**AMPD2 immunoprecipitation partners in human monocytes**

AMP deaminase 2 (AMPD2) was immunoprecipitated from human monocytes with an anti-AMPD2 antibody and compared with an isotype IgG control. AMPD2 deaminates AMP to IMP. It could therefore lower the AMP available for adenosine production by the ectonucleotidase CD73, and the study proposes that it also acts at the cell surface. However, the study found that higher surface AMPD2 expression did not impair extracellular adenosine production.

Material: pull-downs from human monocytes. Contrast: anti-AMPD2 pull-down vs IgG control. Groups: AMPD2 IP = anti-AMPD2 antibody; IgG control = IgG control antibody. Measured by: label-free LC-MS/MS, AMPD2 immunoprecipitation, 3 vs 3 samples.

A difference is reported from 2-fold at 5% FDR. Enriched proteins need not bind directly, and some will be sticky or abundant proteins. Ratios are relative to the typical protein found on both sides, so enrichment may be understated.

Of 50 proteins tested, 7 were enriched.

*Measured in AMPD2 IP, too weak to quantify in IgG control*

| gene | accession | protein | replicates detected |
| --- | --- | --- | --- |
| PRKAA1 | Q13131 | 5'-AMP-activated protein kinase catalytic subunit alpha-1 | 3/3 |
| RAB5C | P51148 | Ras-related protein Rab-5C | 3/3 |
| LPCAT2 | Q7L5N7 | Lysophosphatidylcholine acyltransferase 2 | 3/3 |
| GNAI2 | P04899 | Guanine nucleotide-binding protein G(i) subunit alpha-2 | 3/3 |
| TRPV2 | Q9Y5S1 | Transient receptor potential cation channel subfamily V member 2 | 3/3 |
| AMPD2 | Q01433 | AMP deaminase 2 | 3/3 |
| IDH2 | P48735 | Isocitrate dehydrogenase [NADP], mitochondrial | 3/3 |

PRKAA1, the catalytic subunit of the AMP-sensing kinase AMPK, co-purifies with AMPD2; both proteins respond to cellular AMP. Several other co-purifying proteins are membrane-associated, including the G-protein subunit GNAI2, the endosomal GTPase RAB5C and the cation channel TRPV2. Only a small number of proteins were quantified in these pull-downs.